Cdk17 Cyclin-dependent kinase 17 in Rattus norvegicus

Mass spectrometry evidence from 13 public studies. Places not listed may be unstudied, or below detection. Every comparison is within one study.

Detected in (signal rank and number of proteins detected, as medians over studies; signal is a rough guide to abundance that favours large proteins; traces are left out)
- frontal cortex	rank 1700 of 6700 (1 study)
- medial prefrontal cortex	rank 2100 of 4500 (1 study)
- lateral septum	rank 2000 of 3800 (1 study)
- hippocampus	rank 2900 of 8000 (3 studies, 2600 to 3400)
- glomerulus	rank 3200 of 6200 (1 study)
- R28 cells	rank 2900 of 4200 (1 study)
- neurointermediate lobe of pituitary	rank 4000 of 7800 (1 study)
- kidney tubules	rank 3600 of 5900 (1 study)
- medial amygdala	rank 3100 of 4500 (1 study)

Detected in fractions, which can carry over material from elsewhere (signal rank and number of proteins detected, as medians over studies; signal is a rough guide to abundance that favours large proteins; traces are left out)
- frontal cortex, synaptosomes	rank 1300 of 6700 (1 study)

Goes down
- thapsigargin 200 nM (24 h) vs untreated, in rat INS-1E insulinoma cells: 1.3-fold (n=2)

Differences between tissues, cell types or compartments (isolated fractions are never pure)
- synaptic vesicle fraction vs synaptosome fraction, in Rattus norvegicus brain: 4.8-fold higher (n=3)

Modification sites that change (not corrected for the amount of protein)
- S92 phosphorylation (O35831): thapsigargin vs untreated, in differentiated rat L6 myotubes: 1.6-fold higher (n=4)